== Sus scrofa RNASEH2A (Ribonuclease) [A0A8D0JVC3] ==

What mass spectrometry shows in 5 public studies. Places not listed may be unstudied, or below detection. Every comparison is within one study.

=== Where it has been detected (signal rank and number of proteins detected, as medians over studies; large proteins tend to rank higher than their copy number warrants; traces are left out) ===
- peripheral blood mononuclear cells	rank 1000 of 2800 (1 study)
- pancreatic ductal organoids	rank 2400 of 8300 (1 study)
- granulosa cells	rank 2700 of 4300 (1 study)
- lung	rank 4000 of 6100 (1 study)
- pancreas	rank 4600 of 6900 (1 study)